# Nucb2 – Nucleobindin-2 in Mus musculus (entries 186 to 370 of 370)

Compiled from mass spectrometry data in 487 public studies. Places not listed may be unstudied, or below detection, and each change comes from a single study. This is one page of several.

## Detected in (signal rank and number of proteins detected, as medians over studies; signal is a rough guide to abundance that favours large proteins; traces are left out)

dentate gyrus granule cell layer	no. 2400 of 3700 (1 study)
round spermatids	no. 3300 of 7000 (1 study)
primary myoblasts	no. 2800 of 5000 (2 studies, 2000 to 3600)
liver	no. 3000 of 5700 (44 studies, middle half 2300 to 3900)
osteoclasts	no. 2300 of 3400 (1 study)
bone marrow pro/pre-B cells	no. 2600 of 4200 (1 study)
lung adenocarcinoma cells	no. 3000 of 5500 (1 study)
cerebral cortex	no. 3300 of 6700 (6 studies, 2200 to 4000)
thymus	no. 3600 of 7900 (2 studies, 3300 to 4000)
glomeruli	no. 4100 of 9700 (1 study)
cardiac outflow tract	no. 3300 of 6200 (1 study)
hypothalamus	no. 3500 of 7100 (3 studies, 2800 to 3800)
circle of Willis	no. 2600 of 4000 (1 study)
embryo head	no. 3600 of 7400 (1 study)
brain	no. 3400 of 6600 (19 studies, middle half 2600 to 4100)
leukemia stem cells	no. 3400 of 6100 (2 studies, 850 to 5900)
prefrontal cortex	no. 3100 of 5100 (3 studies, 2000 to 3100)
heart	no. 3000 of 4900 (7 studies, 1700 to 3700)
NSC-34 cells	no. 3500 of 6300 (1 study)
striatum	no. 3600 of 6700 (4 studies, 3400 to 4300)
B16 cells	no. 3300 of 5600 (1 study)
spinal cord stem cell cultures	no. 3900 of 7700 (1 study)
embryonic stem cells	no. 3200 of 5100 (4 studies, 2600 to 3900)
kidney glomerulus	no. 4200 of 8800 (1 study)
B cells	no. 3500 of 6000 (3 studies, 1700 to 4100)
embryonic cerebral cortex	no. 3600 of 6200 (2 studies, 3400 to 3800)
MEF cells	no. 3300 of 5100 (1 study)
thalamus	no. 4400 of 8800 (1 study)
neocortex	no. 3400 of 5100 (1 study)
activated B cells	no. 4300 of 7800 (2 studies, 4000 to 4500)
posterior presomitic mesoderm	no. 4400 of 7400 (1 study)
anterior presomitic mesoderm	no. 4500 of 7500 (1 study)
somites	no. 4600 of 7500 (1 study)
primary neurons	no. 5100 of 9200 (1 study)
spermatocytes	no. 4600 of 7000 (1 study)
cytotoxic T cells	no. 4600 of 6800 (3 studies, 4300 to 4600)
CD4+ T cells	no. 4700 of 7100 (3 studies, 2900 to 4900)
subcutaneous adipose tissue	no. 5300 of 8700 (1 study)
cerebellum	no. 4800 of 6900 (1 study)

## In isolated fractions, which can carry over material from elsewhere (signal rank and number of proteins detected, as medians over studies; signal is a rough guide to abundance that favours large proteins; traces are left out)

prostate dorsolateral lobe, extracellular matrix	no. 25 of 1200 (1 study)
brain endothelial cells, culture medium	no. 120 of 2000 (1 study)
dental epithelium, nucleus	no. 120 of 2000 (1 study)
prostate organoids, culture medium	no. 55 of 310 (1 study)
COPI vesicles	no. 84 of 560 (1 study)
lung, extracellular vesicles	no. 210 of 2600 (1 study)
dermal fibroblasts, culture medium	no. 98 of 440 (1 study)
small intestinal epithelial cells, membranes	no. 410 of 6400 (1 study)
pancreas, peptide fraction (molecular weight cut-off filtrate)	no. 130 of 510 (1 study)
mesothelial cells, membranes	no. 490 of 6000 (1 study)
adipocytes, extracellular vesicles	no. 270 of 1800 (1 study)
placenta, extracellular vesicles	no. 270 of 1200 (1 study)
RAW264.7 cells, extracellular vesicles	no. 250 of 930 (1 study)
bone marrow, membranes	no. 770 of 8500 (1 study)
9091 pancreatic cancer cells, culture medium	no. 450 of 2700 (1 study)
pancreas, soluble fraction	no. 550 of 4000 (1 study)
primary myoblasts, cytoplasm	no. 600 of 3800 (1 study)
8661 pancreatic cancer cells, culture medium	no. 510 of 2600 (1 study)
embryonic fibroblasts, membranes	no. 920 of 3700 (1 study)
C2C12 cells, cytoplasm	no. 1300 of 6900 (1 study)
hepatic stellate cells, membranes	no. 1100 of 3900 (1 study)
small intestinal epithelial cells, cytosol	no. 1200 of 4900 (1 study)
lung, nuclear extract	no. 1800 of 7400 (1 study)
kidney, nuclear extract	no. 1900 of 7200 (1 study)
brain microvessels, microvascular fragments	no. 2500 of 9100 (1 study)

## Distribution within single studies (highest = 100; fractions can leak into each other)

right atrium 100, left atrium 100, right ventricle 62, left ventricle 42
lung 100, spleen 19, kidney 19
cultured microglia 100, BV-2 cells 28, microglia 16
kidney 100, liver 53, brain 51
kidney 100, stomach 88, subcutaneous white adipose tissue 70, small intestine 60, down to brain 23
paw skin 100, sciatic nerve 63, dorsal root ganglion 34, dorsal spinal cord 6
fractions of 4T1 cells: motile vesicles 100, 2800 g pellet 63, large extracellular vesicles 21, blebbisomes 16, down to small extracellular vesicles 11

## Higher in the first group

low-quality vs standard-quality feeder layer, medium at 16 h — conditioned medium of lethally irradiated mouse 3T3-J2 fibroblast feeder cells — 2× (n=3)
high-fat diet vs normal chow diet — aorta arch of adult male Ldlr-/- mice — 1.7× (n=5)
angiotensin II infusion vs saline — aorta segments of adult male Apoe-/- mice — 1.9× (n=48)
angiotensin II infusion vs saline — aorta segments of adult male Ldlr-/- mice — 2.3× (n=48)
LPS + IL-4 stimulation vs naive — primary B cells from mouse lymph nodes, activated in culture — 1.6× (n=3)
M1 polarisation vs M0, wild-type macrophages — conditioned medium (secretome) of cultured wild-type mouse bone marrow-derived macrophages — 1.6× (n=4)
leukemia with heterozygous mutant IL7R vs control pro/pre-B cells — sorted CD45-intermediate B220-intermediate IgM-negative pro- and pre-B cell precursors from bone marrow of mice — 2.4× (n=3)
insulin (10 nM, 6 h) vs untreated — conditioned serum-free medium of differentiated C2C12 myotubes — 2.4× (n=5)
24 h starvation vs untreated — cultured Kras-driven mouse cancer cells (PMXS vector control line) — 1.4× (n=3)
neonatal vs normal-hearing adult — cochleae of male BALB/c mice vs cochleae of adult male BALB/c mice — 2.2× (n=3)
wild-type C. rodentium-attached cells (6 dpi) vs uninfected — EpCAM+ colonic epithelial cells sorted from distal colon of C57BL/6 mice — 2.4× (n=3)
CRM12 C. rodentium-attached cells (6 dpi) vs uninfected — EpCAM+ colonic epithelial cells sorted from distal colon of C57BL/6 mice — 2.4× (n=3)
lysolecithin lesion at 7 dpi vs no injection — corpus callosum of mice — 2.1× (n=4)
lysolecithin lesion at 14 dpi vs no injection — corpus callosum of mice — 1.7× (n=5)
8 weeks high-fat diet vs 8 weeks regular chow — epididymal visceral white adipose tissue of mice — 2.7× (n=5)
4 weeks high-fat diet then 4 weeks chow vs 8 weeks regular chow — epididymal visceral white adipose tissue of mice — 2.7× (n=5)
Elp3 knockout vs control, both DMSO — mouse EPP2 pancreatic cancer cells with doxycycline-induced Cas9 — 1.5× (n=5)
50 nM rapamycin (40 h) vs DMSO in Ctu1 knockout cells — mouse EPP2 pancreatic cancer cells with doxycycline-induced Cas9 — 1.6× (n=5)
microgravity vs artificial 1 g, both during spaceflight — femoral diaphysis of C57BL/6J mice flown on the International Space Station — 2.4× (n=5)
120 h vs 0 h — mouse embryonic stem cell-derived gastruloids — 1.7× (n=3)
CMTR1 conditional knockout (Emx1-Cre) vs wild type — hippocampus of 10-week-old male mice — 1.4× (n=4)
day 4 neutrophils vs day 0 progenitors, control cells — neutrophils differentiated from mouse Hoxb8 cells for 4 days vs mouse Hoxb8 cell-derived progenitors, before differentiation — 5.5× (n=3)
high-fat diet-induced obesity vs chow-fed control — inguinal white adipose tissue of adult male C57BL/6J mice — 1.5× (n=5)
wild-type Citrobacter rodentium infection vs uninfected — intestinal epithelial cells isolated from the colon of mice — 1.8× (n=2)
unilateral ureteral obstruction vs sham operation — kidney of adult mice — 2.3× (n=5)
liver-specific Uox knockout vs control — kidney of mice with hepatocyte-specific Uox deletion and control mice — 1.6× (n=6)
Slc33a1 knockout with empty vector vs Slc33a1 cDNA add-back — Slc33a1 knockout KPK mouse lung cancer cells — 1.4× (n=3)
K6W-Ub transgenic vs wild type, at postnatal day 1 — whole lenses of postnatal day 1 C57BL/6J mice — 1.8× (n=3)
DEN-induced tumor vs saline-treated liver — mitochondria isolated from liver of adult C3H/HeJ mice — 5.6× (n=8)
DEN-induced tumor vs nontumor tissue of DEN-treated mice — mitochondria isolated from liver of adult C3H/HeJ mice — 6.7× (n=9)
CCl4 vs olive oil control — liver of male C57BL/6 mice — 1.8× (n=3)
hepatocyte Tsc1 knockout with RagA GTP vs wild type — livers of adult female mice after 24 h fasting — 3.5× (n=4)
advanced NASH (fibrotic) vs normal — liver of mice — 2.3× (n=8)
high-fat diet with ethanol in drinking water vs untreated — peptidisc membrane protein library from liver of mice — quantified only in Liver HFD+ethanol (n=3)
hepatocyte-specific Atg7 knockout vs control — cytoplasmic fraction of livers from 3-month-old C57BL/6 mice — 5.5×
hepatocyte Atg7 knockout with p62 S351A vs control — cytoplasmic fraction of livers from 3-month-old C57BL/6 mice — 11×
Nedd4-2 conditional knockout vs control, both on vehicle food — lungs of adult mice with doxycycline-inducible Nedd4-2 deletion in lung epithelial cells and littermate controls — 1.6× (n=8)
IL-4 vs untreated — cultured primary mouse mast cells — 1.6× (n=4)
IgE and IL-4 vs untreated — cultured primary mouse mast cells — 1.7× (n=4)
IL-4 and IL-33 vs untreated — cultured primary mouse mast cells — 1.5× (n=4)
IgE, IL-4 and IL-33 vs untreated — cultured primary mouse mast cells — 1.6× (n=4)
day 21 vs day 7 of osteogenic differentiation — matrix vesicles isolated from extracellular matrix of MC3T3-E1 mouse osteoblast cultures — 2.2× (n=3)
tirapazamine-resistant subline (kept in 5 µM tirapazamine) vs parental line — mouse MH22a hepatoma cells — 1.6× (n=3)
APP NL-G-F knock-in vs wild type, 6 months old — CD11b-positive microglia isolated from cerebrum of mice — 2.1× (n=3)
APP NL-G-F knock-in vs wild type, 12 months old — CD11b-positive microglia isolated from cerebrum of mice — 1.9× (n=3)
valinomycin with oleic acid vs valinomycin alone — mouse NIH-3T3 fibroblasts — 1.9× (n=3)
hormone pellet (8 weeks) vs untreated — prostate tissue of mice — 2× (n=7)
LPS vs untreated, in ROSA control knockout cells — RAW264.7-Dox-Cas9 mouse macrophage cells with Cas9 induced by doxycycline — 1.6× (n=3)
Pkp2 conditional knockout vs control — right ventricle of mice — 1.8× (n=5)
high-fat diet, L-NAME and chronic hypoxia vs standard chow diet — right ventricle of adult mice — 2.6× (n=4)
chronic hypoxia vs standard chow diet (normoxia) — right ventricle of adult mice — 3.4× (n=4)
zygotene vs leptotene spermatocytes — sorted male germ cells from mouse testis — 1.5× (n=3)
early pachytene vs zygotene spermatocytes — sorted male germ cells from mouse testis — 1.7× (n=3)
smooth muscle-specific LRP1 knockout vs wild type — superior mesenteric artery of 14-week-old mice — quantified only in LRP1 knockout (n=4)
oim/oim vs wild type, C57BL/6J background — tail tendon of 18-week-old female C57BL/6J mice, high-salt and SDS extract fraction — 6.4× (n=3)

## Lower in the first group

trametinib plus nintedanib (3 days) vs untreated — secreted proteins in concentrated culture supernatant of mouse 9091 pancreatic cancer cells — 1.8× (n=3)
TLR9 ligand added vs none, in wild-type B cells stimulated with anti-IgM and anti-CD40 — splenic CD23+ B cells from mice, purified and stimulated in vitro — 1.3× (n=4)
anti-IgM + anti-CD40 + IL-4 (40 h) vs naive — B cells purified from lymph nodes of adult C57BL/6 mice — 2.9× (n=3)
anti-IgM + IL-4 (40 h) vs naive — B cells purified from lymph nodes of adult C57BL/6 mice — 4.7× (n=3)
voluntary wheel running vs sedentary, female mice at ZT16 — biceps femoris muscle of young mice — 2.5× (n=3)
L-carnitine vs none, both under mTOR inhibitor for 2 days — single pre-implantation mouse embryos — 2× (n=5)
FOXO inhibitor vs none, both under mTOR inhibitor for 5 days — single pre-implantation mouse embryos — 1.7× (n=4)
GATA-2 -77 enhancer mutant vs wild type — FACS-sorted blood progenitor cells from mice — 3× (n=3)
4 weeks vs 1 week of age — brain of C57BL/6J mice — 2.6× (n=9)
CD3/CD28 stimulation for 48 h vs not stimulated, Foxk1 knockout — CD8+ T cells from wild-type mice — 1.5× (n=4)
48 h vs 0 h — mouse embryonic stem cell-derived gastruloids — 1.5× (n=3)
differentiated enterocyte-like state (Wnt inhibition with IWP-2) vs crypt-like state (Wnt stimulation with CHIR99021) — mini-gut organoids grown from mouse Lgr5+ intestinal stem cells in Matrigel — 1.9× (n=3)
differentiated (Wnt inhibition, IWP-2) vs crypt-like (Wnt stimulation, CHIR99021) — mini-gut organoids grown in Matrigel from mouse Lgr5+ intestinal stem cells — 1.9× (n=3)
NPLC0393 vs no NPLC0393, both with CCl4 — liver of male C57BL/6 mice — 2× (n=3)
p62 T352A knock-in vs p62 wild type, both with hepatocyte Atg7 knockout — cytoplasmic fraction of livers from 3-month-old C57BL/6 mice — 5.4×
lean-mouse adipocyte EVs (ultracentrifugation) vs vehicle — SILAC heavy-labelled mouse MIN6 insulinoma cells — 1.6× (n=4)
obese-mouse adipocyte EVs (ultracentrifugation) vs vehicle — SILAC heavy-labelled mouse MIN6 insulinoma cells — 1.5× (n=4)
valinomycin vs vehicle — mouse NIH-3T3 fibroblasts — 3.9× (n=3)
Erk1 R84H vs wild-type Erk1, day 3 — NIH3T3 mouse fibroblast stable clones expressing human Erk1 — 1.6× (n=3)
cerulein-induced acute pancreatitis vs sham — pancreas of mice — 2.1× (n=6)
BB94 vs DMSO — conditioned medium of cultured pancreatic cancer cells derived from KPCP mouse tumors — 1.7× (n=3)
14-week-old vs 4-week-old females — paw skin (dermis and epidermis) of C57BL/6J mice — 1.7× (n=4)
zileuton vs vehicle gel, both with imiquimod — back skin of adult mice — 1.5× (n=6)
high-fat diet vs control diet — subcutaneous white adipose tissue of adult male C57BL/6 mice — 2× (n=6)
high-fat diet in low responders vs control diet — subcutaneous white adipose tissue of adult male C57BL/6 mice — 1.9× (n=5)
female vs male, in young mice — tear fluid of C57BL/6 mice — 1.7× (n=9)

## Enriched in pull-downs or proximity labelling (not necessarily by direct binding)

biotin added vs no biotin, after yeast cell uptake — streptavidin pull-downs from mouse MuTuDC dendritic cells expressing TurboID-IRAP — quantified only in with biotin (n=4)

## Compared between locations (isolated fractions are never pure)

MoVes vs small EVs — extracellular vesicles from mouse 4T1 breast cancer cells — 10× higher (n=3)
MoVes vs large EVs — extracellular vesicles from mouse 4T1 breast cancer cells — 4× higher (n=3)
brain capillary fraction vs whole brain lysate — Mus musculus — 1.5× higher (n=4)
isolated brain endothelial cells vs full brain tissue — Mus musculus — 4.8× higher (n=4)
dentate gyrus granule cells vs CA pyramidal cells — Mus musculus — 1.8× lower (n=2)
distal vs proximal colon epithelium — Mus musculus — 2× lower (n=4)
dorsal spinal cord vs dorsal root ganglia — Mus musculus — 5.9× lower (n=6)
crypt region (Paneth cell-enriched) vs villi — laser-capture microdissected regions of mouse small intestine — 16× higher (n=3)
crypt region (Paneth cell-enriched) vs smooth muscle — laser-capture microdissected regions of mouse small intestine — 6.6× higher (n=3)
kidney vs brain — Mus musculus — 1.9× higher (n=2)
kidney vs liver, ZT4 — Mus musculus nuclear extract — 6.3× higher (n=3)
kidney vs liver, ZT7 — Mus musculus nuclear extract — 5.4× higher (n=3)
abscess vs cortex, 4 days post infection — Mus musculus — 3.7× higher (n=3)
left atrium vs left ventricle — heart tissue of mice — 2.4× higher (n=3)
lung vs kidney — Mus musculus — 4.2× higher (n=3)
lung vs liver, ZT7 — Mus musculus nuclear extract — 9.7× higher (n=3)
lung vs liver, ZT10 — Mus musculus nuclear extract — 4.7× higher (n=3)
nucleus vs whole cell input — mouse neural stem cells — 1.6× lower (n=4)
sorted mast cells vs total peritoneal exudate cells — Mus musculus — 3.2× lower (n=6)
pDC vs cDC1 — Mus musculus — 5.3× higher (n=4)
pDC vs cDC2 — Mus musculus — 7.9× higher (n=4)
right atrium vs right ventricle — heart tissue of mice — 1.6× higher (n=3)
tendon vs central muscle — soleus muscle of mice, dissected into parts — 16× higher (n=4)
tendon vs muscle-tendon junction — soleus muscle of mice, dissected into parts — 6.6× higher (n=4)

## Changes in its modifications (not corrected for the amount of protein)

S332 phosphorylation (P81117): Fgfr2 lacking exon 18 overexpression vs GFP — mouse NMuMG mammary epithelial cells stably expressing the indicated construct — 2× lower (n=4)
S332 phosphorylation (P81117): Fgfr2 lacking exon 18 vs full-length Fgfr2 — mouse NMuMG mammary epithelial cells stably expressing the indicated construct — 1.6× lower (n=4)
S408 O-GalNAc glycosylation (P81117): Galnt3 knockout vs wild type — submandibular gland of six-month-old female mice — 2.2× lower (n=2)
S408 O-GalNAc glycosylation (P81117): Galnt3 knockout vs wild type — submandibular gland of six-month-old male mice — 1.4× lower (n=2)
S89 phosphorylation (P81117): dexamethasone vs untreated, both insulin-stimulated — mouse 3T3-L1 adipocytes differentiated in culture — 13× lower (n=4)
S89 phosphorylation (P81117): HBSS starvation (1 h) vs fed DMEM, in ULK1-re-expressing cells — ULK1/ULK2 double knockout mouse embryonic fibroblasts — 1.6× lower (n=5)
S89 phosphorylation (P81117): Fgfr2 lacking exon 18 overexpression vs GFP — mouse NMuMG mammary epithelial cells stably expressing the indicated construct — 1.9× lower (n=4)
S89 phosphorylation (P81117): Fgfr2 lacking exon 18 vs full-length Fgfr2 — mouse NMuMG mammary epithelial cells stably expressing the indicated construct — 1.9× lower (n=4)